# Proteins in conditioned medium from human bone marrow mesenchymal stem cells [1-324 of 649]

Commercially sourced human bone marrow mesenchymal stem cells from different donors were expanded on gelatin in a serum-free growth medium. At passage 5 they were washed and kept for 24 hours in plain Neurobasal-A medium with kanamycin. That medium was then cleared of debris and concentrated on a 5 kDa cut-off filter, giving the secretome that the study injected into a 6-hydroxydopamine rat model of Parkinson's disease. Its proteins were quantified by label-free SWATH mass spectrometry.

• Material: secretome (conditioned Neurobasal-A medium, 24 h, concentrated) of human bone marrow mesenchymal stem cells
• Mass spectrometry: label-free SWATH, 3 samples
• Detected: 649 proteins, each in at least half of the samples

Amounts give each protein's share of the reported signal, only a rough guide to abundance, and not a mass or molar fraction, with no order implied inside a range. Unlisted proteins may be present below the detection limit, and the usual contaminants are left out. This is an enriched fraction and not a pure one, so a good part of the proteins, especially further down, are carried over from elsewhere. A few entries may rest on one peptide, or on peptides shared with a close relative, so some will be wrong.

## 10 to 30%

| Gene | Protein name |
| --- | --- |
| FN1 | Fibronectin |

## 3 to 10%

| Gene name | Protein |
| --- | --- |
| BGN | Biglycan |
| COL1A1 | Collagen alpha-1(I) chain |
| COL1A2 | Collagen alpha-2(I) chain |
| POSTN | Periostin |
| SERPINE1 | Plasminogen activator inhibitor 1 |
| SPARC | SPARC |

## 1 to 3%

| Gene | Description |
| --- | --- |
| COL5A1 | Collagen alpha-1(V) chain |
| COL6A1 | Collagen alpha-1(VI) chain |
| ENO1 | Alpha-enolase |
| GAPDH | Glyceraldehyde-3-phosphate dehydrogenase |
| LUM | Lumican |
| MMP2 | 72 kDa type IV collagenase |
| PPIB | Peptidyl-prolyl cis-trans isomerase B |
| TGFBI | Transforming growth factor-beta-induced protein ig-h3 |
| TPI1 | Triosephosphate isomerase |
| VIM | Vimentin |

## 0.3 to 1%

| Symbol | Description |
| --- | --- |
| ACTG1 | Actin, cytoplasmic 2 |
| CALR | Calreticulin |
| CLSTN1 | Calsyntenin-1 |
| COL3A1 | Collagen alpha-1(III) chain |
| COL5A2 | Collagen alpha-2(V) chain |
| COL6A2 | Collagen alpha-2(VI) chain |
| COL6A3 | Collagen alpha-3(VI) chain |
| CTHRC1 | Collagen triple helix repeat-containing protein 1 |
| DCN | Decorin |
| ECM1 | Extracellular matrix protein 1 |
| EEF1A1 | Elongation factor 1-alpha 1 |
| FBN1 | Fibrillin-1 |
| FSTL1 | Follistatin-related protein 1 |
| GPI | Glucose-6-phosphate isomerase |
| HAPLN1 | Hyaluronan and proteoglycan link protein 1 |
| HSP90B1 | Endoplasmin |
| HSPA5 | Endoplasmic reticulum chaperone BiP |
| HSPA8 | Heat shock cognate 71 kDa protein |
| IGFBP7 | Insulin-like growth factor-binding protein 7 |
| LDHA | L-lactate dehydrogenase A chain |
| LDHB | L-lactate dehydrogenase B chain |
| LGALS1 | Galectin-1 |
| LMNA | Prelamin-A/C |
| MSN | Moesin |
| P4HB | Protein disulfide-isomerase |
| PCOLCE | Procollagen C-endopeptidase enhancer 1 |
| PDIA3 | Protein disulfide-isomerase A3 |
| PKM | Pyruvate kinase PKM |
| PPIA | Peptidyl-prolyl cis-trans isomerase A |
| SEMA7A | Semaphorin-7A |
| SERPINF1 | Pigment epithelium-derived factor |
| TAGLN | Transgelin |
| THBS1 | Thrombospondin-1 |
| TIMP1 | Metalloproteinase inhibitor 1 |
| TKT | Transketolase |
| UBA52 | Ubiquitin-ribosomal protein eL40 fusion protein |
| VCAN | Versican core protein |

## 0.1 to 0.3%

| Gene | Protein name |
| --- | --- |
| ACTC1 | Actin, alpha cardiac muscle 1 |
| ACTN1 | Alpha-actinin-1 |
| ACTN4 | Alpha-actinin-4 |
| ALDOA | Fructose-bisphosphate aldolase A |
| ANXA2 | Annexin A2 |
| B2M | Beta-2-microglobulin |
| CALU | Calumenin |
| CAP1 | Adenylyl cyclase-associated protein 1 |
| CD248 | Endosialin |
| CFL1 | Cofilin-1 |
| CLEC11A | C-type lectin domain family 11 member A |
| CLTC | Clathrin heavy chain 1 |
| CLU | Clusterin |
| COL11A1 | Collagen alpha-1(XI) chain |
| COL12A1 | Collagen alpha-1(XII) chain |
| COL4A2 | Collagen alpha-2(IV) chain |
| COPB1 | Coatomer subunit beta |
| CST3 | Cystatin-C |
| CTSD | Cathepsin D |
| CTSZ | Cathepsin Z |
| CYCS | Cytochrome c |
| EEF2 | Elongation factor 2 |
| FBLN1 | Fibulin-1 |
| FLNA | Filamin-A |
| FSCN1 | Fascin |
| FTH1 | Ferritin heavy chain |
| FTL | Ferritin light chain |
| FUBP1 | Far upstream element-binding protein 1 |
| GANAB | Neutral alpha-glucosidase AB |
| GGH | Gamma-glutamyl hydrolase |
| GOT2 | Aspartate aminotransferase, mitochondrial |
| GPC1 | Glypican-1 |
| GSTP1 | Glutathione S-transferase P |
| HNRNPA1 | Heterogeneous nuclear ribonucleoprotein A1 |
| HNRNPA2B1 | Heterogeneous nuclear ribonucleoproteins A2/B1 |
| HSP90AA1 | Heat shock protein HSP 90-alpha |
| HSP90AB1 | Heat shock protein HSP 90-beta |
| HSPA1B | Heat shock 70 kDa protein 1B |
| HSPG2 | Basement membrane-specific heparan sulfate proteoglycan core protein |
| IGFBP4 | Insulin-like growth factor-binding protein 4 |
| INHBA | Inhibin beta A chain |
| LGALS3BP | Galectin-3-binding protein |
| LTBP1 | Latent-transforming growth factor beta-binding protein 1 |
| LTBP2 | Latent-transforming growth factor beta-binding protein 2 |
| MDH2 | Malate dehydrogenase, mitochondrial |
| MYDGF | Myeloid-derived growth factor |
| NPEPPS | Puromycin-sensitive aminopeptidase |
| PARK7 | Parkinson disease protein 7 |
| PDIA4 | Protein disulfide-isomerase A4 |
| PDIA6 | Protein disulfide-isomerase A6 |
| PEPD | Xaa-Pro dipeptidase |
| PFN1 | Profilin-1 |
| PGD | 6-phosphogluconate dehydrogenase, decarboxylating |
| PGK1 | Phosphoglycerate kinase 1 |
| PLOD1 | Procollagen-lysine,2-oxoglutarate 5-dioxygenase 1 |
| PRDX1 | Peroxiredoxin-1 |
| PRDX2 | Peroxiredoxin-2 |
| PRDX6 | Peroxiredoxin-6 |
| PRKCSH | Glucosidase 2 subunit beta |
| PSAT1 | Phosphoserine aminotransferase |
| PSMA1 | Proteasome subunit alpha type-1 |
| PSMA2 | Proteasome subunit alpha type-2 |
| PSMA3 | Proteasome subunit alpha type-3 |
| PSMA4 | Proteasome subunit alpha type-4 |
| PSMA5 | Proteasome subunit alpha type-5 |
| PSMA6 | Proteasome subunit alpha type-6 |
| PSMA7 | Proteasome subunit alpha type-7 |
| PSMB1 | Proteasome subunit beta type-1 |
| PSMB2 | Proteasome subunit beta type-2 |
| PSMB3 | Proteasome subunit beta type-3 |
| PSMB4 | Proteasome subunit beta type-4 |
| PSMB5 | Proteasome subunit beta type-5 |
| PTK7 | Inactive tyrosine-protein kinase 7 |
| QSOX1 | Sulfhydryl oxidase 1 |
| RAB1A | Ras-related protein Rab-1A |
| RPL10A | Large ribosomal subunit protein uL1 |
| SERPING1 | Plasma protease C1 inhibitor |
| SERPINH1 | Serpin H1 |
| SPOCK1 | Testican-1 |
| STC2 | Stanniocalcin-2 |
| TALDO1 | Transaldolase |
| TIMP2 | Metalloproteinase inhibitor 2 |
| TP53I3 | Quinone oxidoreductase PIG3 |
| TUBA1A | Tubulin alpha-1A chain |
| TXNDC5 | Thioredoxin domain-containing protein 5 |
| UCHL1 | Ubiquitin carboxyl-terminal hydrolase isozyme L1 |
| VASN | Vasorin |
| VCP | Transitional endoplasmic reticulum ATPase |
| WDR1 | WD repeat-containing protein 1 |
| YWHAE | 14-3-3 protein epsilon |
| YWHAZ | 14-3-3 protein zeta/delta |

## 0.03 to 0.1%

| Symbol | Protein name |
| --- | --- |
| A1BG | Alpha-1B-glycoprotein |
| ACTR3 | Actin-related protein 3 |
| ADH5 | Alcohol dehydrogenase class-3 |
| AKR1A1 | Aldo-keto reductase family 1 member A1 |
| AKR1B1 | Aldo-keto reductase family 1 member B1 |
| ALCAM | CD166 antigen |
| ANPEP | Aminopeptidase N |
| ANXA5 | Annexin A5 |
| APEX1 | DNA repair nuclease/redox regulator APEX1 |
| ARHGDIA | Rho GDP-dissociation inhibitor 1 |
| ATP5F1B | ATP synthase F(1) complex subunit beta, mitochondrial |
| C1R | Complement C1r subcomponent |
| C1S | Complement C1s subcomponent |
| CCDC80 | Coiled-coil domain-containing protein 80 |
| CCN2 | CCN family member 2 |
| CCT8 | T-complex protein 1 subunit theta |
| CDH11 | Cadherin-11 |
| CDH2 | Cadherin-2 |
| CFH | Complement factor H |
| CKB | Creatine kinase B-type |
| CLIC1 | Chloride intracellular channel protein 1 |
| CNDP2 | Cytosolic non-specific dipeptidase |
| COL8A1 | Collagen alpha-1(VIII) chain |
| COTL1 | Coactosin-like protein |
| CS | Citrate synthase, mitochondrial |
| CTSB | Cathepsin B |
| DDX39B | Spliceosome RNA helicase DDX39B |
| DPP3 | Dipeptidyl peptidase 3 |
| DPYSL2 | Dihydropyrimidinase-related protein 2 |
| DPYSL3 | Dihydropyrimidinase-related protein 3 |
| DSTN | Destrin |
| EDIL3 | EGF-like repeat and discoidin I-like domain-containing protein 3 |
| EEF1G | Elongation factor 1-gamma |
| EIF4A1 | Eukaryotic initiation factor 4A-I |
| ENO2 | Gamma-enolase |
| ENPP2 | Autotaxin |
| FABP5 | Fatty acid-binding protein 5 |
| FBLN5 | Fibulin-5 |
| FNDC1 | Fibronectin type III domain-containing protein 1 |
| GDI1 | Rab GDP dissociation inhibitor alpha |
| GDI2 | Rab GDP dissociation inhibitor beta |
| GNB4 | Guanine nucleotide-binding protein subunit beta-4 |
| GOT1 | Aspartate aminotransferase, cytoplasmic |
| GSN | Gelsolin |
| GSR | Glutathione reductase, mitochondrial |
| GSTO1 | Glutathione S-transferase omega-1 |
| H2AC1 | Histone H2A type 1-A |
| H4C1 | Histone H4 |
| HEXA | Beta-hexosaminidase subunit alpha |
| HEXB | Beta-hexosaminidase subunit beta |
| HMGCS1 | Hydroxymethylglutaryl-CoA synthase, cytoplasmic |
| HNRNPD | Heterogeneous nuclear ribonucleoprotein D0 |
| HNRNPK | Heterogeneous nuclear ribonucleoprotein K |
| HSPA4 | Heat shock 70 kDa protein 4 |
| HSPB1 | Heat shock protein beta-1 |
| HSPD1 | 60 kDa heat shock protein, mitochondrial |
| HSPE1 | 10 kDa heat shock protein, mitochondrial |
| HTRA1 | Serine protease HTRA1 |
| IDH1 | Isocitrate dehydrogenase [NADP] cytoplasmic |
| INS | Insulin |
| ISLR | Immunoglobulin superfamily containing leucine-rich repeat protein |
| ITGBL1 | Integrin beta-like protein 1 |
| KPNB1 | Importin subunit beta-1 |
| LAP3 | Cytosol aminopeptidase |
| LOXL2 | Lysyl oxidase homolog 2 |
| LRP1 | Prolow-density lipoprotein receptor-related protein 1 |
| MDH1 | Malate dehydrogenase, cytoplasmic |
| MMP1 | Interstitial collagenase |
| MRC2 | C-type mannose receptor 2 |
| MXRA8 | Matrix remodeling-associated protein 8 |
| MYH9 | Myosin-9 |
| MYL12A | Myosin regulatory light chain 12A |
| MYL6 | Myosin light polypeptide 6 |
| NCL | Nucleolin |
| NID1 | Nidogen-1 |
| NME2 | Nucleoside diphosphate kinase B |
| NRP1 | Neuropilin-1 |
| NUDT5 | ADP-sugar pyrophosphatase |
| OLFML2B | Olfactomedin-like protein 2B |
| OLFML3 | Olfactomedin-like protein 3 |
| PCNA | Proliferating cell nuclear antigen |
| PEBP1 | Phosphatidylethanolamine-binding protein 1 |
| PGAM1 | Phosphoglycerate mutase 1 |
| PLEC | Plectin |
| PLS3 | Plastin-3 |
| PNP | Purine nucleoside phosphorylase |
| PPP2R1A | Serine/threonine-protein phosphatase 2A 65 kDa regulatory subunit A alpha isoform |
| PRDX3 | Thioredoxin-dependent peroxide reductase, mitochondrial |
| PSMB6 | Proteasome subunit beta type-6 |
| PSMB7 | Proteasome subunit beta type-7 |
| PTGDS | Prostaglandin-H2 D-isomerase |
| PTPRZ1 | Receptor-type tyrosine-protein phosphatase zeta |
| PTX3 | Pentraxin-related protein PTX3 |
| RAB11B | Ras-related protein Rab-11B |
| RACK1 | Small ribosomal subunit protein RACK1 |
| RAN | GTP-binding nuclear protein Ran |
| RBBP4 | Histone-binding protein RBBP4 |
| RNH1 | Ribonuclease inhibitor |
| RPLP0 | Large ribosomal subunit protein uL10 |
| RPS19 | Small ribosomal subunit protein eS19 |
| RPS3 | Small ribosomal subunit protein uS3 |
| RPS7 | Small ribosomal subunit protein eS7 |
| RPSA | Small ribosomal subunit protein uS2 |
| S100A11 | Protein S100-A11 |
| S100A6 | Protein S100-A6 |
| SERPINB6 | Serpin B6 |
| SERPINE2 | Glia-derived nexin |
| SFPQ | Splicing factor, proline- and glutamine-rich |
| SOD1 | Superoxide dismutase [Cu-Zn] |
| SPON2 | Spondin-2 |
| TAGLN2 | Transgelin-2 |
| TNC | Tenascin |
| TPM1 | Tropomyosin alpha-1 chain |
| TPM4 | Tropomyosin alpha-4 chain |
| TPT1 | Translationally-controlled tumor protein |
| TUBA4A | Tubulin alpha-4A chain |
| TUBB | Tubulin beta chain |
| TXN | Thioredoxin |
| TXNRD1 | Thioredoxin reductase 1, cytoplasmic |
| UBA1 | Ubiquitin-like modifier-activating enzyme 1 |
| VCL | Vinculin |
| YWHAB | 14-3-3 protein beta/alpha |
| YWHAG | 14-3-3 protein gamma |
| YWHAQ | 14-3-3 protein theta |

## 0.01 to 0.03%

| Symbol | Protein |
| --- | --- |
| ACAT2 | Acetyl-CoA acetyltransferase, cytosolic |
| AEBP1 | Adipocyte enhancer-binding protein 1 |
| AHCY | Adenosylhomocysteinase |
| ANXA6 | Annexin A6 |
| ARPC4 | Actin-related protein 2/3 complex subunit 4 |
| BCAT1 | Branched-chain-amino-acid aminotransferase, cytosolic |
| BMP1 | Bone morphogenetic protein 1 |
| CALD1 | Caldesmon |
| CCN1 | CCN family member 1 |
| CRMP1 | Dihydropyrimidinase-related protein 1 |
| CTSL | Procathepsin L |
| DDB1 | DNA damage-binding protein 1 |
| EIF5A | Eukaryotic translation initiation factor 5A-1 |
| EZR | Ezrin |
| FASN | Fatty acid synthase |
| FDPS | Farnesyl pyrophosphate synthase |
| GLOD4 | Glyoxalase domain-containing protein 4 |
| GLUD1 | Glutamate dehydrogenase 1, mitochondrial |
| H3-3A | Histone H3.3 |
| HDGF | Hepatoma-derived growth factor |
| HNRNPC | Heterogeneous nuclear ribonucleoproteins C1/C2 |
| IPO5 | Importin-5 |
| LAMC1 | Laminin subunit gamma-1 |
| LASP1 | LIM and SH3 domain protein 1 |
| MANBA | Beta-mannosidase |
| NPM1 | Nucleophosmin |
| NRP2 | Neuropilin-2 |
| PABPC1 | Polyadenylate-binding protein 1 |
| PCBP2 | Poly(rC)-binding protein 2 |
| PGLS | 6-phosphogluconolactonase |
| PRDX4 | Peroxiredoxin-4 |
| PRDX5 | Peroxiredoxin-5, mitochondrial |
| PSMD2 | 26S proteasome non-ATPase regulatory subunit 2 |
| RDX | Radixin |
| RO60 | RNA-binding protein RO60 |
| RPL11 | Large ribosomal subunit protein uL5 |
| RPL13 | Large ribosomal subunit protein eL13 |
| RPS10 | Small ribosomal subunit protein eS10 |
| RPS15A | Small ribosomal subunit protein uS8 |
| RPS16 | Small ribosomal subunit protein uS9 |
| RPS18 | Small ribosomal subunit protein uS13 |
| RPS28 | Small ribosomal subunit protein eS28 |
| RPS4X | Small ribosomal subunit protein eS4, X isoform |
| SH3BGRL3 | SH3 domain-binding glutamic acid-rich-like protein 3 |
| SOD2 | Superoxide dismutase [Mn], mitochondrial |
| SRPX | Sushi repeat-containing protein SRPX |
| SSB | Lupus La protein |
| STIP1 | Stress-induced-phosphoprotein 1 |
| THBS2 | Thrombospondin-2 |
| TLN1 | Talin-1 |
| TUBB4B | Tubulin beta-4B chain |
| TXNDC17 | Thioredoxin domain-containing protein 17 |
| UBE2L3 | Ubiquitin-conjugating enzyme E2 L3 |
| UBE2N | Ubiquitin-conjugating enzyme E2 N |
| XRCC5 | X-ray repair cross-complementing protein 5 |

Extracellular matrix dominates: fibronectin leads, followed by type I collagen chains, SPARC, periostin and biglycan, with type V and VI collagens, lumican, decorin and versican further down. That mix is typical of fibroblast-like stromal cells. Glycolytic enzymes such as triosephosphate isomerase, alpha-enolase and GAPDH are also prominent, and they probably reflect some release of cytoplasm from cells as well as vesicle secretion. Values are each protein's share of the total measured intensity, not absolute amounts.